**Pseudomonas aeruginosa PA14 proteome at 10 hours versus 1 hour of growth in liquid culture [1-278 of 836]**

Pseudomonas aeruginosa PA14 cultures were sampled at 10 hours, toward the entry into stationary phase, and at 1 hour of growth, and whole-cell proteomes were compared. The study follows how tRNA-modifying enzymes, their modifications and the genes that depend on them are expressed in sequence as a culture grows.

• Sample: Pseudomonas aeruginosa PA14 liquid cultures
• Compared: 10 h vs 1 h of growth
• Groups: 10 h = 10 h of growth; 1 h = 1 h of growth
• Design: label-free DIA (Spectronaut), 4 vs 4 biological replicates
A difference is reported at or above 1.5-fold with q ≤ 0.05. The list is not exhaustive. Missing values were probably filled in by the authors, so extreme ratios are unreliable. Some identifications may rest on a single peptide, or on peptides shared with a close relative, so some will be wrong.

Of 3779 proteins tested, 411 were higher and 425 lower in “10 h” than in “1 h”.

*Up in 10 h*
gene_or_accession	protein_id	name	fold_change
PA14_46280	PA14_46280	Uncharacterized protein	30×
PA14_51460	PA14_51460		30×
PA14_24480	PA14_24480		13×
PA14_10540	PA14_10540		9.7×
PA14_45950	PA14_45950		8.6×
PA14_33830	PA14_33830	Transcriptional repressor	7×
metE	Q02L76	5-methyltetrahydropteroyltriglutamate--homocysteine methyltransferase	6.9×
PA14_31290	PA14_31290		6.9×
PA14_24650	PA14_24650		6.8×
PA14_04330	PA14_04330	Putative integral membrane protein	6.6×
PA14_61320	PA14_61320	Abasic site processing protein	6.4×
PA14_58515	PA14_58515	Putative allophanate hydrolase subunit 2	6.2×
PA14_17490	PA14_17490		6.1×
PA14_27870	PA14_27870	Chromosome partitioning protein ParA	5.9×
PA14_19110	PA14_19110		5.4×
PA14_58510	PA14_58510	Putative transcriptional regulator, AsnC family	5×
PA14_09490	PA14_09490		4.7×
phzB2	Q02L47	Phenazine biosynthesis protein PhzB 2	4.6×
PA14_09210	PA14_09210		4.3×
PA14_17480	PA14_17480		4.2×
PA14_48090	PA14_48090		4.1×
PA14_56990	PA14_56990	Chromosome partitioning protein ParB	4.1×
PA14_48590	PA14_48590	Methyltransferase domain-containing protein	4.1×
PA14_58810	PA14_58810	Cobalt transport protein CbiM	4×
PA14_48115	PA14_48115		4×
PA14_06830	PA14_06830		4×
PA14_13240	PA14_13240		4×
PA14_47400	PA14_47400	Putative sigma-70 factor, ECF subfamily	4×
PA14_16800	PA14_16800	Putative efflux transmembrane protein	4×
PA14_10550	PA14_10550		4×
PA14_24050	PA14_24050		3.9×
PA14_56090	PA14_56090	Transmembrane protein	3.9×
PA14_20840	PA14_20840	DUF2804 domain-containing protein	3.9×
PA14_32985	PA14_32985		3.8×
PA14_19530	PA14_19530		3.8×
PA14_09420	PA14_09420		3.7×
PA14_51410	PA14_51410		3.7×
PA14_72500	PA14_72500	DUF2782 domain-containing protein	3.7×
PA14_46770	PA14_46770	YCII-related domain-containing protein	3.7×
PA14_33000	PA14_33000		3.6×
PA14_09410	PA14_09410		3.5×
PA14_51420	PA14_51420		3.5×
PA14_35170	PA14_35170		3.5×
PA14_61840	PA14_61840		3.5×
PA14_58850	PA14_58850	MOSC domain-containing protein	3.4×
PA14_44470	PA14_44470		3.4×
PA14_29180	PA14_29180	Putative transcriptional regulator, AraC family	3.4×
PA14_10560	PA14_10560	DUF934 domain-containing protein	3.3×
PA14_20900	PA14_20900	Putative MFS transporter	3.3×
PA14_11010	PA14_11010	DUF2218 domain-containing protein	3.3×
PA14_37830	PA14_37830		3.2×
PA14_19120	PA14_19120		3.2×
PA14_66880	PA14_66880		3.2×
PA14_28730	PA14_28730	Putative transcriptional regulator	3.2×
fabH	Q02QG7	Beta-ketoacyl-[acyl-carrier-protein] synthase III	3.1×
PA14_39970	PA14_39970		3.1×
PA14_64520	PA14_64520	ferroxidase	3.1×
PA14_16660	PA14_16660		3×
PA14_06810	PA14_06810		3×
PA14_33010	PA14_33010		3×
PA14_20320	PA14_20320		3×
PA14_00480	PA14_00480	DUF1161 domain-containing protein	3×
PA14_09700	PA14_09700		3×
PA14_34930	PA14_34930	Putative phycobiliprotein	3×
PA14_37770	PA14_37770	Putative hydrolase	3×
PA14_68860	PA14_68860		2.9×
PA14_70040	PA14_70040		2.9×
PA14_00760	PA14_00760	Transmembrane protein	2.9×
PA14_58410	PA14_58410	Putative outer membrane porin	2.9×
PA14_05990	PA14_05990		2.9×
PA14_48200	PA14_48200	Enoyl-CoA hydratase EchA19	2.8×
PA14_38220	PA14_38220	Putative siderophore-interacting protein	2.8×
dppF	A0A0H2ZH52	Di/tripeptide transport ATP-binding protein DppF	2.8×
PA14_00640	PA14_00640		2.8×
pqsH	Q02N79	2-heptyl-3-hydroxy-4(1H)-quinolone synthase	2.8×
PA14_70010	PA14_70010	Putative endoribonuclease L-PSP family protein	2.8×
PA14_53790	PA14_53790	Probable haloacid dehalogenase	2.8×
PA14_06040	PA14_06040	Retropepsin-like aspartic endopeptidase domain-containing protein	2.8×
PA14_16410	PA14_16410	Putative MFS transporter	2.7×
PA14_41500	PA14_41500	Putative lyase	2.7×
PA14_68940	PA14_68940	Uncharacterized protein	2.7×
PA14_68080	PA14_68080	Putative amino acid ABC transporter, permease protein	2.7×
PA14_16680	PA14_16680	Pilin assembly protein	2.7×
PA14_71020	PA14_71020	Putative BC-type proline/glycine betaine transport system, permease component	2.7×
PA14_22990	PA14_22990		2.7×
PA14_44170	PA14_44170	Multifunctional fatty acid oxidation complex subunit alpha	2.6×
PA14_54540	PA14_54540	Tripartite tricarboxylate transporter substrate binding protein	2.6×
PA14_72540	PA14_72540	Vitamin B12-dependent ribonucleotide reductase	2.6×
PA14_33030	PA14_33030		2.6×
PA14_36350	PA14_36350	Clp protease	2.6×
PA14_41150	PA14_41150	Putative permease of ABC transporter	2.6×
kynB	Q02LM8	Kynurenine formamidase	2.6×
PA14_03080	PA14_03080	Putative acetyltransferase	2.6×
PA14_35810	PA14_35810	Phage Gp37/Gp68 family protein	2.6×
PA14_08300	PA14_08300		2.6×
eco	Q02NQ8	Ecotin	2.6×
PA14_37510	PA14_37510	Methyltransferase domain-containing protein	2.5×
PA14_40860	PA14_40860	Putative sterol carrier protein	2.5×
PA14_54570	PA14_54570	DUF112 domain-containing protein	2.5×
PA14_24020	PA14_24020		2.5×
PA14_54630	PA14_54630	Cyclohexane-1-carbonyl-CoA dehydrogenase	2.5×
PA14_51380	PA14_51380		2.5×
PA14_48560	PA14_48560	Phytanoyl-CoA dioxygenase family protein	2.4×
PA14_20720	PA14_20720		2.4×
PA14_38430	PA14_38430		2.4×
PA14_05130	PA14_05130	Putative YGGT family protein	2.4×
spuD	Q02UB7	Putrescine-binding periplasmic protein SpuD	2.4×
PA14_08460	PA14_08460	Putative 2-nitropropane dioxygenase	2.4×
lasB	Q02RJ6	Elastase	2.4×
ureB	Q02FF2	Urease subunit beta	2.4×
cpbD	Q02I11	Chitin-binding protein CbpD	2.4×
PA14_07200	PA14_07200	Uncharacterized protein	2.4×
PA14_09500	PA14_09500		2.4×
PA14_06720	PA14_06720		2.4×
PA14_21020	PA14_21020	Putative non-ribosomal peptide synthetase	2.3×
PA14_36730	PA14_36730	maltose alpha-D-glucosyltransferase	2.3×
PA14_39300	PA14_39300		2.3×
PA14_36580	PA14_36580		2.3×
PA14_30770	PA14_30770	Putative transcriptional regulator, AsnC family	2.3×
PA14_10820	PA14_10820	Putative HDIG domain protein	2.3×
PA14_64390	PA14_64390		2.3×
PA14_19370	PA14_19370		2.3×
PA14_18140	PA14_18140		2.3×
PA14_37210	Q02LQ6	Putative hydro-lyase PA14_37210	2.3×
PA14_42860	Q02KG3	Bacteriohemerythrin	2.3×
PA14_09520	PA14_09520		2.3×
PA14_59840	PA14_59840	Uncharacterized protein	2.3×
PA14_09480	PA14_09480		2.3×
dppA4	A0A0H2ZGV7	Di/tripeptide-binding protein 4	2.3×
PA14_39320	PA14_39320		2.3×
PA14_51390	PA14_51390		2.3×
dppB	A0A0H2ZGW7	Di/tripeptide transport system permease protein DppB	2.3×
PA14_50520	PA14_50520		2.2×
PA14_03790	PA14_03790	Putative sensory box/GGDEF domain protein	2.2×
PA14_46150	PA14_46150	Putative hydrolase	2.2×
PA14_38440	PA14_38440		2.2×
PA14_28050	PA14_28050	Putative methyl-accepting chemotaxis protein	2.2×
PA14_35370	PA14_35370		2.2×
hutH	Q02ER8	Histidine ammonia-lyase	2.2×

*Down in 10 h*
id	accession	description	fold_change
PA14_26210	PA14_26210		98×
PA14_53430	PA14_53430		33×
PA14_16010	PA14_16010	Putative ong-chain acyl-CoA thioester hydrolase	29×
PA14_37070	PA14_37070	Putative phosphoadenosine phosphosulfate sulfotransferase	27×
PA14_21760	PA14_21760		14×
PA14_27370	PA14_27370		11×
PA14_45510	PA14_45510	Putative CheW domain protein	10×
speH	Q02FP9	S-adenosylmethionine decarboxylase proenzyme	8.9×
tatB	Q02EU8	Sec-independent protein translocase protein TatB	8.7×
rpmA	Q02GB0	Large ribosomal subunit protein bL27	8.7×
PA14_64190	PA14_64190		7.5×
PA14_43870	PA14_43870	Biotin protein ligase C-terminal domain-containing protein	7.3×
PA14_17630	PA14_17630		7.2×
rpsR	Q02F84	Small ribosomal subunit protein bS18	7.2×
PA14_10230	PA14_10230		7×
PA14_44311	PA14_44311	Thioester reductase (TE) domain-containing protein	6.8×
PA14_56920	PA14_56920		6.8×
PA14_63120	PA14_63120		6.7×
PA14_70180	PA14_70180		6.2×
rimP	Q02FS6	Ribosome maturation factor RimP	6.1×
PA14_17120	PA14_17120		6×
PA14_60530	Q02GA3	UPF0114 protein PA14_60530	5.6×
PA14_59790	PA14_59790		5.6×
dctA2	Q02J03	C4-dicarboxylate transport protein 2	5.6×
PA14_32890	PA14_32890	Lipoprotein YgdI/YgdR-like SH3-like domain-containing protein	5.4×
rpmF	Q02PD3	Large ribosomal subunit protein bL32	5.3×
rplI	Q02F86	Large ribosomal subunit protein bL9	5.1×
rplP	Q02T73	Large ribosomal subunit protein uL16	5×
rpsT	Q02GB4	Small ribosomal subunit protein bS20	4.8×
PA14_28490	PA14_28490	Putative membrane protein	4.7×
truB	Q02FT0	tRNA pseudouridine synthase B	4.5×
trhO	Q02I17	tRNA uridine(34) hydroxylase	4.5×
PA14_49990	PA14_49990	Transcriptional regulator SutA RNAP-binding domain-containing protein	4.4×
rplS	Q02RL5	Large ribosomal subunit protein bL19	4.3×
rplO	Q02T61	Large ribosomal subunit protein uL15	4.3×
rplW	Q02T78	Large ribosomal subunit protein uL23	4.2×
rplU	Q02GA9	Large ribosomal subunit protein bL21	4.1×
PA14_45940	PA14_45940		4.1×
queC	Q02ID8	7-cyano-7-deazaguanine synthase	4×
PA14_64100	PA14_64100		3.9×
hfq	Q02F74	RNA-binding protein Hfq	3.9×
PA14_72320	PA14_72320	Putative spore maturation protein	3.9×
rplF	Q02T65	Large ribosomal subunit protein uL6	3.9×
rpmB	Q02E46	Large ribosomal subunit protein bL28	3.8×
PA14_48400	PA14_48400	Uncharacterized protein	3.8×
PA14_51680	PA14_51680		3.8×
mdcC	Q02UM5	Malonate decarboxylase acyl carrier protein	3.8×
rplT	Q02NN8	Large ribosomal subunit protein bL20	3.7×
PA14_44060	PA14_44060		3.7×
PA14_22190	PA14_22190	Uncharacterized protein	3.7×
rplE	Q02T68	Large ribosomal subunit protein uL5	3.6×
nqrB	Q02PG2	Na(+)-translocating NADH-quinone reductase subunit B	3.6×
rplD	Q02T79	Large ribosomal subunit protein uL4	3.6×
rbfA	Q02FS9	Ribosome-binding factor A	3.5×
rplL	Q02T88	Large ribosomal subunit protein bL12	3.5×
rpsU	Q02TI4	Small ribosomal subunit protein bS21	3.5×
arnT	Q02R27	Undecaprenyl phosphate-alpha-4-amino-4-deoxy-L-arabinose arabinosyl transferase	3.4×
PA14_35030	PA14_35030	Peptidase M48, Ste24p	3.4×
PA14_40730	Q02KY4	Probable RNA methyltransferase PA14_40730	3.4×
PA14_22870	PA14_22870	Uncharacterized protein	3.4×
PA14_50750	PA14_50750	30S ribosomal protein S3	3.3×
PA14_04710	PA14_04710	Lipoprotein	3.3×
PA14_50640	PA14_50640	Uncharacterized protein	3.3×
PA14_08620	PA14_08620		3.3×
PA14_40260	PA14_40260	Bacterial Ig domain-containing protein	3.2×
rpsQ	Q02T71	Small ribosomal subunit protein uS17	3.2×
PA14_28260	PA14_28260	Uncharacterized protein	3.2×
rpsM	Q02T58	Small ribosomal subunit protein uS13	3.2×
PA14_68710	PA14_68710		3.2×
PA14_26620	PA14_26620	Translation initiation factor 2	3.2×
rpsF	Q02F83	Small ribosomal subunit protein bS6	3.1×
PA14_61980	PA14_61980	Chromosome partitioning protein	3.1×
PA14_62570	PA14_62570		3.1×
PA14_05060	PA14_05060	DUF4426 domain-containing protein	3.1×
rplR	Q02T64	Large ribosomal subunit protein uL18	3.1×
PA14_54340	PA14_54340	DUF4845 domain-containing protein	3.1×
rpsO	Q02FT1	Small ribosomal subunit protein uS15	3×
PA14_67740	PA14_67740		3×
PA14_62880	PA14_62880		3×
PA14_39470	PA14_39470	Uncharacterized protein	3×
PA14_19660	PA14_19660		3×
rplA	Q02T90	Large ribosomal subunit protein uL1	3×
rpsH	Q02T66	Small ribosomal subunit protein uS8	2.9×
grpE	Q02FR0	Protein GrpE	2.9×
rpsC	Q02T74	Small ribosomal subunit protein uS3	2.9×
PA14_57440	PA14_57440		2.9×
rplB	Q02T77	Large ribosomal subunit protein uL2	2.9×
mtr	Q02DS7	Tryptophan-specific transport protein	2.9×
tsf	Q02RC7	Elongation factor Ts	2.8×
rplN	Q02T70	Large ribosomal subunit protein uL14	2.8×
PA14_42430	PA14_42430		2.8×
PA14_41050	PA14_41050		2.8×
rimO	Q02I76	Ribosomal protein uS12 methylthiotransferase RimO	2.8×
PA14_51310	PA14_51310		2.8×
rplK	Q02T91	Large ribosomal subunit protein uL11	2.8×
rplY	Q02G03	Large ribosomal subunit protein bL25	2.8×
PA14_21850	PA14_21850	Putative transcriptional regulator	2.7×
rpsE	Q02T63	Small ribosomal subunit protein uS5	2.7×
rpsB	Q02RC8	Small ribosomal subunit protein uS2	2.7×
PA14_08160	PA14_08160		2.7×
rpmC	Q02T72	Large ribosomal subunit protein uL29	2.7×
rpmD	Q02T62	Large ribosomal subunit protein uL30	2.7×
PA14_00570	PA14_00570	Curli production assembly/transport component CsgG	2.7×
PA14_38610	PA14_38610	Putative short-chain fatty acid transporter	2.7×
PA14_61680	PA14_61680		2.7×
PA14_64000	PA14_64000	Putative translation initiation factor SUI1	2.7×
PA14_67560	PA14_67560		2.7×
pyrC	Q02QZ8	Dihydroorotase	2.7×
PA14_41090	PA14_41090		2.7×
rpsD	Q02T56	Small ribosomal subunit protein uS4	2.6×
rdgC	Q02Q95	Recombination-associated protein RdgC	2.6×
rpsK	Q02T57	Small ribosomal subunit protein uS11	2.6×
rpsN	Q02T67	Small ribosomal subunit protein uS14	2.6×
PA14_62900	PA14_62900		2.6×
PA14_57650	PA14_57650		2.6×
PA14_48010	PA14_48010	2,5-dioxovalerate dehydrogenase	2.6×
PA14_29280	PA14_29280		2.5×
PA14_21650	PA14_21650	Uncharacterized protein	2.5×
PA14_63150	PA14_63150		2.5×
PA14_53840	PA14_53840	DUF3509 domain-containing protein	2.5×
PA14_30370	PA14_30370	Sulfurtransferase	2.5×
PA14_35460	PA14_35460	Putative sodium/alanine symporter	2.5×
rnfB	Q02QX9	Ion-translocating oxidoreductase complex subunit B	2.5×
fabV	Q02PB3	Enoyl-[acyl-carrier-protein] reductase [NADH]	2.5×
PA14_20820	PA14_20820	diguanylate cyclase	2.5×
PA14_68720	PA14_68720	Thioesterase domain-containing protein	2.5×
PA14_63130	PA14_63130	DUF155 domain-containing protein	2.5×
rpmJ1	Q02T59	Large ribosomal subunit protein bL36A	2.4×
PA14_07860	PA14_07860		2.4×
rnhB	Q02RB4	Ribonuclease HII	2.4×
PA14_14610	PA14_14610		2.4×
PA14_50510	PA14_50510	DUF2288 domain-containing protein	2.4×
PA14_10790	PA14_10790		2.4×
PA14_27490	PA14_27490	Uncharacterized protein	2.4×
rpsI	Q02H08	Small ribosomal subunit protein uS9	2.4×
PA14_68440	PA14_68440	Putative oxidoreductase, molybdopterin-binding	2.4×
dxr	Q02RC2	1-deoxy-D-xylulose 5-phosphate reductoisomerase	2.3×
rpsG	Q02T84	Small ribosomal subunit protein uS7	2.3×
PA14_64450	PA14_64450		2.3×

Ribosomal proteins such as bL27, bS18, bS20, bL9, uL16, bL32 and uL18 are lower at 10 hours, which fits reduced growth. The methionine synthase MetE and the phenazine enzyme PhzB2 are higher, the latter reflecting density-dependent phenazine production.